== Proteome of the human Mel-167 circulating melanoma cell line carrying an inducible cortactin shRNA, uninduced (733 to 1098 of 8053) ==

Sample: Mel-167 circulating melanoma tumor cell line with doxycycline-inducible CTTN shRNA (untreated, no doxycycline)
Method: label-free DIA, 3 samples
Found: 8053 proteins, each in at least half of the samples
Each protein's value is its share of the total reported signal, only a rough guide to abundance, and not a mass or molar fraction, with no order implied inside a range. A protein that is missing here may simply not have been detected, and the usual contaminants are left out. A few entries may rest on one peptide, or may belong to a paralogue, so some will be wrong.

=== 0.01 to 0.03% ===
{"gene name": "ABCC1", "accession": "P33527"}
{"gene name": "ABCF1", "accession": "Q8NE71"}
{"gene name": "ABCF2", "accession": "Q9UG63"}
{"gene name": "ACAA1", "accession": "P09110"}
{"gene name": "ACADVL", "accession": "P49748"}
{"gene name": "ACBD3", "accession": "Q9H3P7"}
{"gene name": "ACIN1", "accession": "Q9UKV3"}
{"gene name": "ACOT13", "accession": "Q9NPJ3"}
{"gene name": "ACP1", "accession": "P24666"}
{"gene name": "ACSS1", "accession": "Q9NUB1"}
{"gene name": "ACTN1", "accession": "P12814"}
{"gene name": "ACY1", "accession": "Q03154"}
{"gene name": "ACYP1", "accession": "P07311"}
{"gene name": "AFG3L2", "accession": "Q9Y4W6"}
{"gene name": "AGK", "accession": "Q53H12"}
{"gene name": "AK1", "accession": "P00568"}
{"gene name": "AK3", "accession": "Q9UIJ7"}
{"gene name": "AK4", "accession": "P27144"}
{"gene name": "AKR1A1", "accession": "P14550"}
{"gene name": "ALDH18A1", "accession": "P54886"}
{"gene name": "ALG5", "accession": "Q9Y673"}
{"gene name": "ANP32B", "accession": "Q92688"}
{"gene name": "ANXA11", "accession": "P50995"}
{"gene name": "ANXA4", "accession": "P09525"}
{"gene name": "AP1B1", "accession": "Q10567"}
{"gene name": "AP1M1", "accession": "Q9BXS5"}
{"gene name": "AP2B1/AP1B1", "accession": "P63010"}
{"gene name": "AP3M2", "accession": "P53677"}
{"gene name": "ARF5", "accession": "P84085"}
{"gene name": "ARHGAP1", "accession": "Q07960"}
{"gene name": "ATAD3A", "accession": "Q9NVI7"}
{"gene name": "ATL3", "accession": "Q6DD88"}
{"gene name": "ATP13A1", "accession": "Q9HD20"}
{"gene name": "ATP2B1/ATP2B4/ATP2B2", "accession": "P20020"}
{"gene name": "ATP5F1C", "accession": "P36542"}
{"gene name": "ATP6V0A1", "accession": "Q93050"}
{"gene name": "ATP6V0D1", "accession": "P61421"}
{"gene name": "ATXN10", "accession": "Q9UBB4"}
{"gene name": "BAG3", "accession": "O95817"}
{"gene name": "BLMH", "accession": "Q13867"}
{"gene name": "BLVRB", "accession": "P30043"}
{"gene name": "BOP1", "accession": "Q14137"}
{"gene name": "BPHL", "accession": "Q86WA6"}
{"gene name": "BPTF", "accession": "Q12830"}
{"gene name": "BUB3", "accession": "O43684"}
{"gene name": "CAD", "accession": "P27708"}
{"gene name": "CAPN2", "accession": "P17655"}
{"gene name": "CAPZA1", "accession": "P52907"}
{"gene name": "CARS1", "accession": "P49589"}
{"gene name": "CCDC47", "accession": "Q96A33"}
{"gene name": "CD2BP2", "accession": "O95400"}
{"gene name": "CDC37", "accession": "Q16543"}
{"gene name": "CDIPT", "accession": "O14735"}
{"gene name": "CEP97", "accession": "Q8IW35"}
{"gene name": "CHD4", "accession": "Q14839"}
{"gene name": "CIAPIN1", "accession": "Q6FI81"}
{"gene name": "CIRBP", "accession": "Q14011"}
{"gene name": "CKAP5", "accession": "Q14008"}
{"gene name": "CLASP1", "accession": "Q7Z460"}
{"gene name": "COASY", "accession": "Q13057"}
{"gene name": "COX5A", "accession": "P20674"}
{"gene name": "CPNE3", "accession": "O75131"}
{"gene name": "CRYAB", "accession": "P02511"}
{"gene name": "CSDE1", "accession": "O75534"}
{"gene name": "CSK", "accession": "P41240"}
{"gene name": "CSNK2A1", "accession": "P68400"}
{"gene name": "CSTF2", "accession": "P33240"}
{"gene name": "CTNND1", "accession": "O60716"}
{"gene name": "CTPS1", "accession": "P17812"}
{"gene name": "CTSB", "accession": "P07858"}
{"gene name": "CTTN", "accession": "Q14247"}
{"gene name": "CYB5B", "accession": "O43169"}
{"gene name": "CYFIP1/CYFIP2", "accession": "Q7L576"}
{"gene name": "CYP27A1", "accession": "Q02318"}
{"gene name": "CYP51A1", "accession": "Q16850"}
{"gene name": "DAP3", "accession": "P51398"}
{"gene name": "DARS2", "accession": "Q6PI48"}
{"gene name": "DAZAP1", "accession": "Q96EP5"}
{"gene name": "DBN1", "accession": "Q16643"}
{"gene name": "DDB1", "accession": "Q16531"}
{"gene name": "DDX47", "accession": "Q9H0S4"}
{"gene name": "DDX54", "accession": "Q8TDD1"}
{"gene name": "DDX6", "accession": "P26196"}
{"gene name": "DIAPH1", "accession": "O60610"}
{"gene name": "DLG1", "accession": "Q12959"}
{"gene name": "DLST", "accession": "P36957"}
{"gene name": "DNAAF5", "accession": "Q86Y56"}
{"gene name": "DNAJC8", "accession": "O75937"}
{"gene name": "DNM1L", "accession": "O00429"}
{"gene name": "DNPEP", "accession": "Q9ULA0"}
{"gene name": "DPM1", "accession": "O60762"}
{"gene name": "DTYMK", "accession": "P23919"}
{"gene name": "DYNC1LI2", "accession": "O43237"}
{"gene name": "ECPAS", "accession": "Q5VYK3"}
{"gene name": "EHD4", "accession": "Q9H223"}
{"gene name": "EIF2AK2", "accession": "P19525"}
{"gene name": "EIF2B1", "accession": "Q14232"}
{"gene name": "EIF2S3/EIF2S3B", "accession": "P41091"}
{"gene name": "EIF3F", "accession": "O00303"}
{"gene name": "EIF3J", "accession": "O75822"}
{"gene name": "EIF3K", "accession": "Q9UBQ5"}
{"gene name": "EIF4A3", "accession": "P38919"}
{"gene name": "EIF4B", "accession": "P23588"}
{"gene name": "EIF4E", "accession": "P06730"}
{"gene name": "EIF4G2", "accession": "P78344"}
{"gene name": "EIF4G3/EIF4G1", "accession": "O43432"}
{"gene name": "EMC7", "accession": "Q9NPA0"}
{"gene name": "ERLIN1/ERLIN2", "accession": "O75477"}
{"gene name": "ERO1A", "accession": "Q96HE7"}
{"gene name": "ESYT2", "accession": "A0FGR8"}
{"gene name": "FABP5", "accession": "Q01469"}
{"gene name": "FAH", "accession": "P16930"}
{"gene name": "FAM3C", "accession": "Q92520"}
{"gene name": "FCRLA", "accession": "Q7L513"}
{"gene name": "FKBP3", "accession": "Q00688"}
{"gene name": "G3BP1", "accession": "Q13283"}
{"gene name": "GDI1/GDI2", "accession": "P31150"}
{"gene name": "GFM1", "accession": "Q96RP9"}
{"gene name": "GFUS", "accession": "Q13630"}
{"gene name": "GLG1", "accession": "Q92896"}
{"gene name": "GLRX3", "accession": "O76003"}
{"gene name": "GLUL", "accession": "P15104"}
{"gene name": "GNA11/GNAQ", "accession": "P29992"}
{"gene name": "GNAI2/GNAI3/GNAI1", "accession": "P04899"}
{"gene name": "GOLT1B", "accession": "Q9Y3E0"}
{"gene name": "GPI", "accession": "P06744"}
{"gene name": "GPR143", "accession": "P51810"}
{"gene name": "GRSF1", "accession": "Q12849"}
{"gene name": "GSPT1/GSPT2", "accession": "P15170"}
{"gene name": "GSTK1", "accession": "Q9Y2Q3"}
{"gene name": "GTF2F2", "accession": "P13984"}
{"gene name": "GUK1", "accession": "Q16774"}
{"gene name": "H1-10", "accession": "Q92522"}
{"gene name": "H3-7", "accession": "Q5TEC6"}
{"gene name": "HADH", "accession": "Q16836"}
{"gene name": "HAT1", "accession": "O14929"}
{"gene name": "HDAC1", "accession": "Q13547"}
{"gene name": "HDAC2", "accession": "Q92769"}
{"gene name": "HEXB", "accession": "P07686"}
{"gene name": "HLA-G", "accession": "P17693"}
{"gene name": "HMBS", "accession": "P08397"}
{"gene name": "HMGB2", "accession": "P26583"}
{"gene name": "HNRNPA0", "accession": "Q13151"}
{"gene name": "HS1BP3", "accession": "Q53T59"}
{"gene name": "HSPA13", "accession": "P48723"}
{"gene name": "HUWE1", "accession": "Q7Z6Z7"}
{"gene name": "IGF2BP2", "accession": "Q9Y6M1"}
{"gene name": "ILF2", "accession": "Q12905"}
{"gene name": "IMPA1", "accession": "P29218"}
{"gene name": "IPO4", "accession": "Q8TEX9"}
{"gene name": "ISOC2", "accession": "Q96AB3"}
{"gene name": "IST1", "accession": "P53990"}
{"gene name": "ISYNA1", "accession": "Q9NPH2"}
{"gene name": "IVD", "accession": "P26440"}
{"gene name": "IVNS1ABP", "accession": "Q9Y6Y0"}
{"gene name": "JUP/CTNNB1", "accession": "P14923"}
{"gene name": "KDM1B", "accession": "Q8NB78"}
{"gene name": "KIF5B", "accession": "P33176"}
{"gene name": "KIF5C/KIF5B", "accession": "O60282"}
{"gene name": "KTN1", "accession": "Q86UP2"}
{"gene name": "LACTB2", "accession": "Q53H82"}
{"gene name": "LAMC1", "accession": "P11047"}
{"gene name": "LAMP1", "accession": "P11279"}
{"gene name": "LANCL2", "accession": "Q9NS86"}
{"gene name": "LASP1", "accession": "Q14847"}
{"gene name": "LNPK", "accession": "Q9C0E8"}
{"gene name": "LUC7L2", "accession": "Q9Y383"}
{"gene name": "LUC7L3", "accession": "O95232"}
{"gene name": "MACROH2A1", "accession": "O75367"}
{"gene name": "MAPK3", "accession": "P27361"}
{"gene name": "MCAM", "accession": "P43121"}
{"gene name": "MCM6", "accession": "Q14566"}
{"gene name": "MCM7", "accession": "P33993"}
{"gene name": "ME1", "accession": "P48163"}
{"gene name": "MFF", "accession": "Q9GZY8"}
{"gene name": "MGA", "accession": "Q8IWI9"}
{"gene name": "MRE11", "accession": "P49959"}
{"gene name": "MRPL9", "accession": "Q9BYD2"}
{"gene name": "MRPS22", "accession": "P82650"}
{"gene name": "MRPS7", "accession": "Q9Y2R9"}
{"gene name": "MRPS9", "accession": "P82933"}
{"gene name": "MT-ATP6", "accession": "P00846"}
{"gene name": "MTCL2", "accession": "O94964"}
{"gene name": "MVD", "accession": "P53602"}
{"gene name": "MYDGF", "accession": "Q969H8"}
{"gene name": "MYO1D", "accession": "O94832"}
{"gene name": "NAE1", "accession": "Q13564"}
{"gene name": "NDRG3", "accession": "Q9UGV2"}
{"gene name": "NDUFA10", "accession": "O95299"}
{"gene name": "NDUFA13", "accession": "Q9P0J0"}
{"gene name": "NDUFA5", "accession": "Q16718"}
{"gene name": "NDUFB5", "accession": "O43674"}
{"gene name": "NEK7", "accession": "Q8TDX7"}
{"gene name": "NIT2", "accession": "Q9NQR4"}
{"gene name": "NMT1", "accession": "P30419"}
{"gene name": "NOL6", "accession": "Q9H6R4"}
{"gene name": "NOMO1/NOMO2", "accession": "Q15155"}
{"gene name": "NSFL1C", "accession": "Q9UNZ2"}
{"gene name": "NUCB1", "accession": "Q02818"}
{"gene name": "NUDT21", "accession": "O43809"}
{"gene name": "NUP107", "accession": "P57740"}
{"gene name": "NUP155", "accession": "O75694"}
{"gene name": "NUP205", "accession": "Q92621"}
{"gene name": "NUP50", "accession": "Q9UKX7"}
{"gene name": "NUP98", "accession": "P52948"}
{"gene name": "OGDH", "accession": "Q02218"}
{"gene name": "OSTC", "accession": "Q9NRP0"}
{"gene name": "OXSR1", "accession": "O95747"}
{"gene name": "P4HA1", "accession": "P13674"}
{"gene name": "PABPN1", "accession": "Q86U42"}
{"gene name": "PACSIN2", "accession": "Q9UNF0"}
{"gene name": "PAFAH1B1", "accession": "P43034"}
{"gene name": "PAFAH1B2", "accession": "P68402"}
{"gene name": "PAIP1", "accession": "Q9H074"}
{"gene name": "PDCD6", "accession": "O75340"}
{"gene name": "PDCD6IP", "accession": "Q8WUM4"}
{"gene name": "PDHB", "accession": "P11177"}
{"gene name": "PDIA5", "accession": "Q14554"}
{"gene name": "PEA15", "accession": "Q15121"}
{"gene name": "PFDN5", "accession": "Q99471"}
{"gene name": "PGAM1", "accession": "P18669"}
{"gene name": "PGM1", "accession": "P36871"}
{"gene name": "PLEC", "accession": "Q15149"}
{"gene name": "PLOD1", "accession": "Q02809"}
{"gene name": "PLP1", "accession": "P60201"}
{"gene name": "PMPCB", "accession": "O75439"}
{"gene name": "PNN", "accession": "Q9H307"}
{"gene name": "POR", "accession": "P16435"}
{"gene name": "PPA2", "accession": "Q9H2U2"}
{"gene name": "PPIC", "accession": "P45877"}
{"gene name": "PPIE", "accession": "Q9UNP9"}
{"gene name": "PPIL1", "accession": "Q9Y3C6"}
{"gene name": "PPP1CA", "accession": "P62136"}
{"gene name": "PPP1R7", "accession": "Q15435"}
{"gene name": "PPP2CB/PPP2CA", "accession": "P62714"}
{"gene name": "PRPF6", "accession": "O94906"}
{"gene name": "PRPF8", "accession": "Q6P2Q9"}
{"gene name": "PSMA2", "accession": "P25787"}
{"gene name": "PSMA7", "accession": "O14818"}
{"gene name": "PSMC6", "accession": "P62333"}
{"gene name": "PSMD1", "accession": "Q99460"}
{"gene name": "PSMD13", "accession": "Q9UNM6"}
{"gene name": "PSMD4", "accession": "P55036"}
{"gene name": "PSMD6", "accession": "Q15008"}
{"gene name": "PSME2", "accession": "Q9UL46"}
{"gene name": "PSPH", "accession": "P78330"}
{"gene name": "PTBP1", "accession": "P26599"}
{"gene name": "PTPN1", "accession": "P18031"}
{"gene name": "PWP1", "accession": "Q13610"}
{"gene name": "PWP2", "accession": "Q15269"}
{"gene name": "PYCR1/PYCR2", "accession": "P32322"}
{"gene name": "PYCR2", "accession": "Q96C36"}
{"gene name": "PYGL/PYGB", "accession": "P06737"}
{"gene name": "QARS1", "accession": "P47897"}
{"gene name": "QKI", "accession": "Q96PU8"}
{"gene name": "R3HDM1", "accession": "Q15032"}
{"gene name": "RAB27A", "accession": "P51159"}
{"gene name": "RAB29/RAB38/RAB32", "accession": "O14966"}
{"gene name": "RAB38", "accession": "P57729"}
{"gene name": "RABL2A/RABL2B", "accession": "Q9UBK7"}
{"gene name": "RAD50", "accession": "Q92878"}
{"gene name": "RANGAP1", "accession": "P46060"}
{"gene name": "RBBP7", "accession": "Q16576"}
{"gene name": "RBM39", "accession": "Q14498"}
{"gene name": "RCC1", "accession": "P18754"}
{"gene name": "RECQL", "accession": "P46063"}
{"gene name": "RFC4", "accession": "P35249"}
{"gene name": "RNMT", "accession": "O43148"}
{"gene name": "RPL12", "accession": "P30050"}
{"gene name": "RPL27", "accession": "P61353"}
{"gene name": "RPL28", "accession": "P46779"}
{"gene name": "RPL3", "accession": "P39023"}
{"gene name": "RPL36A/RPL36AL", "accession": "P83881"}
{"gene name": "RPL5", "accession": "P46777"}
{"gene name": "RPS10", "accession": "P46783"}
{"gene name": "RPS15A", "accession": "P62244"}
{"gene name": "RPS23", "accession": "P62266"}
{"gene name": "RPS27A", "accession": "P62979"}
{"gene name": "RPS3A", "accession": "P61247"}
{"gene name": "RRBP1", "accession": "Q9P2E9"}
{"gene name": "S100A11", "accession": "P31949"}
{"gene name": "S100A4", "accession": "P26447"}
{"gene name": "SDF4", "accession": "Q9BRK5"}
{"gene name": "SDHC", "accession": "Q99643"}
{"gene name": "SEC22B", "accession": "O75396"}
{"gene name": "SEC61A1/SEC61A2", "accession": "P61619"}
{"gene name": "SELENBP1", "accession": "Q13228"}
{"gene name": "SEPTIN6/SEPTIN11", "accession": "Q14141"}
{"gene name": "SEPTIN7", "accession": "Q16181"}
{"gene name": "SF1", "accession": "Q15637"}
{"gene name": "SF3B1", "accession": "O75533"}
{"gene name": "SFXN3", "accession": "Q9BWM7"}
{"gene name": "SIAH1", "accession": "Q8IUQ4"}
{"gene name": "SLC1A4", "accession": "P43007"}
{"gene name": "SLC1A5", "accession": "Q15758"}
{"gene name": "SLC25A11", "accession": "Q02978"}
{"gene name": "SLC26A2", "accession": "P50443"}
{"gene name": "SMARCA2/SMARCA4", "accession": "P51531"}
{"gene name": "SMC2", "accession": "O95347"}
{"gene name": "SMC3", "accession": "Q9UQE7"}
{"gene name": "SNRNP70", "accession": "P08621"}
{"gene name": "SNRPA1", "accession": "P09661"}
{"gene name": "SNRPC", "accession": "P09234"}
{"gene name": "SOAT1", "accession": "P35610"}
{"gene name": "SON", "accession": "P18583"}
{"gene name": "SPCS3", "accession": "P61009"}
{"gene name": "SQLE", "accession": "Q14534"}
{"gene name": "SQOR", "accession": "Q9Y6N5"}
{"gene name": "SQSTM1", "accession": "Q13501"}
{"gene name": "SRP14", "accession": "P37108"}
{"gene name": "SRPRB", "accession": "Q9Y5M8"}
{"gene name": "SRRT", "accession": "Q9BXP5"}
{"gene name": "SRSF1", "accession": "Q07955"}
{"gene name": "SRSF5", "accession": "Q13243"}
{"gene name": "SSRP1", "accession": "Q08945"}
{"gene name": "STAU1", "accession": "O95793"}
{"gene name": "STK10", "accession": "O94804"}
{"gene name": "STX7", "accession": "O15400"}
{"gene name": "SUCLA2", "accession": "Q9P2R7"}
{"gene name": "SUMF2", "accession": "Q8NBJ7"}
{"gene name": "SYPL1", "accession": "Q16563"}
{"gene name": "TBCB", "accession": "Q99426"}
{"gene name": "TBL1XR1", "accession": "Q9BZK7"}
{"gene name": "TBL3", "accession": "Q12788"}
{"gene name": "TECR", "accession": "Q9NZ01"}
{"gene name": "TFB2M", "accession": "Q9H5Q4"}
{"gene name": "THOC2", "accession": "Q8NI27"}
{"gene name": "TIMM13", "accession": "Q9Y5L4"}
{"gene name": "TIMMDC1", "accession": "Q9NPL8"}
{"gene name": "TIMP3", "accession": "P35625"}
{"gene name": "TIPRL", "accession": "O75663"}
{"gene name": "TMED10", "accession": "P49755"}
{"gene name": "TMED5", "accession": "Q9Y3A6"}
{"gene name": "TMED9", "accession": "Q9BVK6"}
{"gene name": "TMEM126A", "accession": "Q9H061"}
{"gene name": "TMEM43", "accession": "Q9BTV4"}
{"gene name": "TMX1", "accession": "Q9H3N1"}
{"gene name": "TOP1", "accession": "P11387"}
{"gene name": "TOP2B", "accession": "Q02880"}
{"gene name": "TOR1AIP2", "accession": "Q8NFQ8"}
{"gene name": "TPD52L2", "accession": "O43399"}
{"gene name": "TPP1", "accession": "O14773"}
{"gene name": "TPP2", "accession": "P29144"}
{"gene name": "TPR", "accession": "P12270"}
{"gene name": "TRIM25", "accession": "Q14258"}
{"gene name": "TUBB2A", "accession": "Q13885"}
{"gene name": "TYRP1", "accession": "P17643"}
{"gene name": "U2SURP", "accession": "O15042"}
{"gene name": "UBAP2L", "accession": "Q14157"}
{"gene name": "UBE2E1/UBE2E3/UBE2E2", "accession": "P51965"}
{"gene name": "UBE2V1/UBE2V2", "accession": "Q13404"}
{"gene name": "UBR4", "accession": "Q5T4S7"}
{"gene name": "UCHL3", "accession": "P15374"}
{"gene name": "UGDH", "accession": "O60701"}
{"gene name": "UGP2", "accession": "Q16851"}
{"gene name": "UPF1", "accession": "Q92900"}
{"gene name": "UQCRB", "accession": "P14927"}
{"gene name": "VARS1", "accession": "P26640"}
{"gene name": "VBP1", "accession": "P61758"}
{"gene name": "VPS13A", "accession": "Q96RL7"}
{"gene name": "VPS26A", "accession": "O75436"}
{"gene name": "VPS4A", "accession": "Q9UN37"}
{"gene name": "WARS1", "accession": "P23381"}
{"gene name": "WBP11", "accession": "Q9Y2W2"}
{"gene name": "XPNPEP1", "accession": "Q9NQW7"}
{"gene name": "ZNF207", "accession": "O43670"}